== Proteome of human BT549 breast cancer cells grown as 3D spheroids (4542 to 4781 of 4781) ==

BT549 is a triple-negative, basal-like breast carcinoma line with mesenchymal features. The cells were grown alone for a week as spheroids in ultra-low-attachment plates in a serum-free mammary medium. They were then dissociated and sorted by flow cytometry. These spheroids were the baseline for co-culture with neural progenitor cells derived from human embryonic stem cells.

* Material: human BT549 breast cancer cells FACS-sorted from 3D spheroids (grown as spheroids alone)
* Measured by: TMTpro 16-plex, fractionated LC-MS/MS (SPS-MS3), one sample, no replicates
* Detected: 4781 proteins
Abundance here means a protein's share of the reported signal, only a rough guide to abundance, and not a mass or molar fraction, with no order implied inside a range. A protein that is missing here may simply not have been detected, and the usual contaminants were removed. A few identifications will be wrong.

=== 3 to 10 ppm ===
* AARS2 (Alanine--tRNA ligase, mitochondrial)
* ABL1 (Tyrosine-protein kinase ABL1)
* ACBD5 (Acyl-CoA-binding domain-containing protein 5)
* ADAM10 (Disintegrin and metalloproteinase domain-containing protein 10)
* ADARB1 (Double-stranded RNA-specific editase 1)
* AKAP1 (A-kinase anchor protein 1, mitochondrial)
* AKAP10 (A-kinase anchor protein 10, mitochondrial)
* AP5B1 (AP-5 complex subunit beta-1)
* ARFGEF2 (Brefeldin A-inhibited guanine nucleotide-exchange protein 2)
* ATP6AP2 (Renin receptor)
* CACNG6 (Voltage-dependent calcium channel gamma-6 subunit)
* CCDC186 (Coiled-coil domain-containing protein 186)
* CCDC43 (Coiled-coil domain-containing protein 43)
* CENPL (Centromere protein L)
* CEP135 (Centrosomal protein of 135 kDa)
* CHKB (Choline/ethanolamine kinase)
* CIAO2A (Cytosolic iron-sulfur assembly component 2A)
* CNNM4 (Metal transporter CNNM4)
* COMMD10 (COMM domain-containing protein 10)
* COQ3 (Ubiquinone biosynthesis O-methyltransferase, mitochondrial)
* CRBN (Protein cereblon)
* DDX55 (ATP-dependent RNA helicase DDX55)
* DIP2C (Disco-interacting protein 2 homolog C)
* DNAJC19 (Mitochondrial import inner membrane translocase subunit TIM14)
* DPP8 (Dipeptidyl peptidase 8)
* EDRF1 (Erythroid differentiation-related factor 1)
* EHHADH (Peroxisomal bifunctional enzyme)
* EMC1 (ER membrane protein complex subunit 1)
* ENDOD1 (Endonuclease domain-containing 1 protein)
* ERCC3 (General transcription and DNA repair factor IIH helicase/translocase subunit XPB)
* ERCC5 (DNA excision repair protein ERCC-5)
* EVI5 (Ecotropic viral integration site 5 protein homolog)
* FAM118B (Protein FAM118B)
* FAM32A (Protein FAM32A)
* FBXO30 (F-box only protein 30)
* FHIP1B (FHF complex subunit HOOK-interacting protein 1B)
* GOSR1 (Golgi SNAP receptor complex member 1)
* GRHL2 (Grainyhead-like protein 2 homolog)
* HEATR3 (HEAT repeat-containing protein 3)
* HELLS (Lymphoid-specific helicase)
* IMP3 (U3 small nucleolar ribonucleoprotein protein IMP3)
* IMP4 (U3 small nucleolar ribonucleoprotein protein IMP4)
* KATNAL1 (Katanin p60 ATPase-containing subunit A-like 1)
* KCTD3 (BTB/POZ domain-containing protein KCTD3)
* KDM5B (Lysine-specific demethylase 5B)
* KDM6A (Lysine-specific demethylase 6A)
* LPCAT1 (Lysophosphatidylcholine acyltransferase 1)
* MB21D2 (Nucleotidyltransferase MB21D2)
* MED12 (Mediator of RNA polymerase II transcription subunit 12)
* MGAT2 (Alpha-1,6-mannosyl-glycoprotein 2-beta-N-acetylglucosaminyltransferase)
* MICAL1 ([F-actin]-monooxygenase MICAL1)
* MICALL2 (MICAL-like protein 2)
* MLST8 (Target of rapamycin complex subunit LST8)
* MTERF3 (Transcription termination factor 3, mitochondrial)
* NBEAL1 (Neurobeachin-like protein 1)
* NDUFS5 (NADH dehydrogenase [ubiquinone] iron-sulfur protein 5)
* NOTCH1 (Neurogenic locus notch homolog protein 1)
* NUCB1 (Nucleobindin-1)
* ODF2 (Outer dense fiber protein 2)
* P4HTM (Transmembrane prolyl 4-hydroxylase)
* PEX5 (Peroxisomal targeting signal 1 receptor)
* PHF20L1 (PHD finger protein 20-like protein 1)
* PHRF1 (PHD and RING finger domain-containing protein 1)
* POLA2 (DNA polymerase alpha subunit B)
* POLR2I (DNA-directed RNA polymerase II subunit RPB9)
* POLR3D (DNA-directed RNA polymerase III subunit RPC4)
* PPP6R1 (Serine/threonine-protein phosphatase 6 regulatory subunit 1)
* RAB11FIP5 (Rab11 family-interacting protein 5)
* RACGAP1 (Rac GTPase-activating protein 1)
* RAF1 (RAF proto-oncogene serine/threonine-protein kinase)
* RFTN1 (Raftlin)
* RGL2 (Ral guanine nucleotide dissociation stimulator-like 2)
* RGS12 (Regulator of G-protein signaling 12)
* RRP1B (Ribosomal RNA processing protein 1 homolog B)
* RTKN (Rhotekin)
* RXRA (Retinoic acid receptor RXR-alpha)
* SLC35E1 (Solute carrier family 35 member E1)
* SNTB1 (Beta-1-syntrophin)
* SNX21 (Sorting nexin-21)
* ST3GAL1 (CMP-N-acetylneuraminate-beta-galactosamide-alpha-2,3-sialyltransferase 1)
* SULF1 (Extracellular sulfatase Sulf-1)
* TECR (Very-long-chain enoyl-CoA reductase)
* TFPI (Tissue factor pathway inhibitor)
* THUMPD2 (U6 snRNA (guanine-N(2))-methyltransferase THUMPD2)
* TIMELESS (Protein timeless homolog)
* TNRC6A (Trinucleotide repeat-containing gene 6A protein)
* TUT4 (Terminal uridylyltransferase 4)
* TYSND1 (Peroxisomal leader peptide-processing protease)
* UBE3B (Ubiquitin-protein ligase E3B)
* UBR2 (E3 ubiquitin-protein ligase UBR2)
* UNC119 (Protein unc-119 homolog A)
* VANGL1 (Vang-like protein 1)
* WAC (WW domain-containing adapter protein with coiled-coil)
* WDTC1 (WD and tetratricopeptide repeats protein 1)
* YAP1 (Transcriptional coactivator YAP1)
* ZBED1 (E3 SUMO-protein ligase ZBED1)
* ZCCHC17 (Zinc finger CCHC domain-containing protein 17)
* ZDHHC5 (Palmitoyltransferase ZDHHC5)

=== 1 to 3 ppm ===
* ABCB6 (ATP-binding cassette sub-family B member 6)
* ACAD10 (Acyl-CoA dehydrogenase family member 10)
* ACAD8 (Isobutyryl-CoA dehydrogenase, mitochondrial)
* AFTPH (Aftiphilin)
* AGFG2 (Arf-GAP domain and FG repeat-containing protein 2)
* AIF1L (Allograft inflammatory factor 1-like)
* AP4E1 (AP-4 complex subunit epsilon-1)
* AP5Z1 (AP-5 complex subunit zeta-1)
* APPBP2 (Amyloid protein-binding protein 2)
* ASB1 (Ankyrin repeat and SOCS box protein 1)
* ASDURF (ASNSD1 upstream open reading frame protein)
* BACH1 (Transcription regulator protein BACH1)
* BRMS1 (Breast cancer metastasis-suppressor 1)
* C2CD5 (C2 domain-containing protein 5)
* CAAP1 (Caspase activity and apoptosis inhibitor 1)
* CAMSAP1 (Calmodulin-regulated spectrin-associated protein 1)
* CCDC47 (PAT complex subunit CCDC47)
* CD58 (Lymphocyte function-associated antigen 3)
* CENPE (Centromere-associated protein E)
* CEP43 (Centrosomal protein 43)
* CHD6 (Chromodomain-helicase-DNA-binding protein 6)
* CHD8 (Chromodomain-helicase-DNA-binding protein 8)
* CHMP6 (Charged multivesicular body protein 6)
* COLGALT2 (Procollagen galactosyltransferase 2)
* CPSF4 (Cleavage and polyadenylation specificity factor subunit 4)
* CTIF (CBP80/20-dependent translation initiation factor)
* CTNND2 (Catenin delta-2)
* DGKA (Diacylglycerol kinase alpha)
* DHX34 (Probable ATP-dependent RNA helicase DHX34)
* DOHH (Deoxyhypusine hydroxylase)
* DTNA (Dystrobrevin alpha)
* DUSP4 (Dual specificity protein phosphatase 4)
* DYNC2H1 (Cytoplasmic dynein 2 heavy chain 1)
* ECM1 (Extracellular matrix protein 1)
* ENDOG (Endonuclease G, mitochondrial)
* ENGASE (Cytosolic endo-beta-N-acetylglucosaminidase)
* EXOC6 (Exocyst complex component 6)
* F11R (Junctional adhesion molecule A)
* F8A1 (40-kDa huntingtin-associated protein)
* FAM111A (Serine protease FAM111A)
* FARP2 (FERM, ARHGEF and pleckstrin domain-containing protein 2)
* FERMT1 (Fermitin family homolog 1)
* FUCA1 (Tissue alpha-L-fucosidase)
* GDAP2 (Ganglioside-induced differentiation-associated protein 2)
* GHDC (GH3 domain-containing protein)
* GK (Glycerol kinase)
* GLCCI1 (Glucocorticoid-induced transcript 1 protein)
* GPN1 (GPN-loop GTPase 1)
* GSTCD (Glutathione S-transferase C-terminal domain-containing protein)
* GTF2H3 (General transcription factor IIH subunit 3)
* HAGH (Hydroxyacylglutathione hydrolase, mitochondrial)
* HEATR5B (HEAT repeat-containing protein 5B)
* HEMK2 (Methyltransferase HEMK2)
* HOMER2 (Homer protein homolog 2)
* HPDL (4-hydroxyphenylpyruvate dioxygenase-like protein)
* IP6K1 (Inositol hexakisphosphate kinase 1)
* ITGB5 (Integrin beta-5)
* KANSL3 (KAT8 regulatory NSL complex subunit 3)
* KAZN (Kazrin)
* KIAA0319L (Dyslexia-associated protein KIAA0319-like protein)
* KIAA1191 (Putative monooxygenase p33MONOX)
* LDHD (Probable D-lactate dehydrogenase, mitochondrial)
* LIMK1 (LIM domain kinase 1)
* LZTS2 (Leucine zipper putative tumor suppressor 2)
* MAP4K2 (Mitogen-activated protein kinase kinase kinase kinase 2)
* MAP4K4 (Mitogen-activated protein kinase kinase kinase kinase 4)
* MED25 (Mediator of RNA polymerase II transcription subunit 25)
* MLF2 (Myeloid leukemia factor 2)
* MND1 (Meiotic nuclear division protein 1 homolog)
* MOB3A (MOB kinase activator 3A)
* MOCOS (Molybdenum cofactor sulfurase)
* MPHOSPH6 (M-phase phosphoprotein 6)
* MPHOSPH8 (M-phase phosphoprotein 8)
* MRPS21 (Small ribosomal subunit protein bS21m)
* MTX2 (Metaxin-2)
* NAAA (N-acylethanolamine-hydrolyzing acid amidase)
* NCAM2 (Neural cell adhesion molecule 2)
* NDUFAF1 (Complex I intermediate-associated protein 30, mitochondrial)
* NDUFAF7 (Protein arginine methyltransferase NDUFAF7, mitochondrial)
* NDUFB9 (NADH dehydrogenase [ubiquinone] 1 beta subcomplex subunit 9)
* NOPCHAP1 (NOP protein chaperone 1)
* NQO2 (Ribosyldihydronicotinamide dehydrogenase [quinone])
* NSD3 (Histone-lysine N-methyltransferase NSD3)
* NSUN6 (tRNA (cytosine(72)-C(5))-methyltransferase NSUN6)
* NUDT16L1 (Tudor-interacting repair regulator protein)
* PGPEP1 (Pyroglutamyl-peptidase 1)
* PODXL (Podocalyxin)
* POLR1D (DNA-directed RNA polymerases I and III subunit RPAC2)
* PROCR (Endothelial protein C receptor)
* PROSER2 (Proline and serine-rich protein 2)
* PTCD2 (Pentatricopeptide repeat-containing protein 2, mitochondrial)
* PYGM (Glycogen phosphorylase, muscle form)
* PYROXD2 (Pyridine nucleotide-disulfide oxidoreductase domain-containing protein 2)
* R3HDM2 (R3H domain-containing protein 2)
* RANBP10 (Ran-binding protein 10)
* RDH14 (Retinol dehydrogenase 14)
* REXO4 (RNA exonuclease 4)
* RPF1 (Ribosome production factor 1)
* S100A2 (Protein S100-A2)
* SELENOO (Protein adenylyltransferase SelO, mitochondrial)
* SFT2D3 (Vesicle transport protein SFT2C)
* SHPK (Sedoheptulokinase)
* SIX5 (Homeobox protein SIX5)
* SLC27A4 (Long-chain fatty acid transport protein 4)
* SMG6 (Telomerase-binding protein EST1A)
* SMG7 (Nonsense-mediated mRNA decay factor SMG7)
* SNAPIN (SNARE-associated protein Snapin)
* SSH1 (Protein phosphatase Slingshot homolog 1)
* ST14 (Suppressor of tumorigenicity 14 protein)
* ST6GALNAC2 (Alpha-N-acetylgalactosaminide alpha-2,6-sialyltransferase 2)
* STX10 (Syntaxin-10)
* STX3 (Syntaxin-3)
* SUPV3L1 (ATP-dependent RNA helicase SUPV3L1, mitochondrial)
* TAB3 (TGF-beta-activated kinase 1 and MAP3K7-binding protein 3)
* TASP1 (Threonine aspartase 1)
* TBC1D20 (TBC1 domain family member 20)
* TBC1D7 (TBC1 domain family member 7)
* THADA (tRNA (32-2'-O)-methyltransferase regulator THADA)
* THAP12 (52 kDa repressor of the inhibitor of the protein kinase)
* TOMM40 (Mitochondrial import receptor subunit TOM40 homolog)
* TPPP3 (Tubulin polymerization-promoting protein family member 3)
* TRMT61B (tRNA (adenine(58)-N(1))-methyltransferase, mitochondrial)
* TSSC4 (U5 small nuclear ribonucleoprotein TSSC4)
* TTC27 (Tetratricopeptide repeat protein 27)
* UBL7 (Ubiquitin-like protein 7)
* UBXN2A (UBX domain-containing protein 2A)
* USP34 (Ubiquitin carboxyl-terminal hydrolase 34)
* VAV3 (Guanine nucleotide exchange factor VAV3)
* VPS41 (Vacuolar protein sorting-associated protein 41 homolog)
* WDR37 (WD repeat-containing protein 37)
* YBX2 (Y-box-binding protein 2)
* YEATS2 (YEATS domain-containing protein 2)
* YIPF5 (Protein YIPF5)
* YRDC (Threonylcarbamoyl-AMP synthase)
* ZBTB10 (Zinc finger and BTB domain-containing protein 10)
* ZFX (Zinc finger X-chromosomal protein)
* ZFYVE19 (Abscission/NoCut checkpoint regulator)
* ZNF24 (Zinc finger protein 24)
* ZNF512B (Zinc finger protein 512B)

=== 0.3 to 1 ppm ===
* BRD9 (Bromodomain-containing protein 9)
* PACS2 (Phosphofurin acidic cluster sorting protein 2)
* SLC16A3 (Monocarboxylate transporter 4)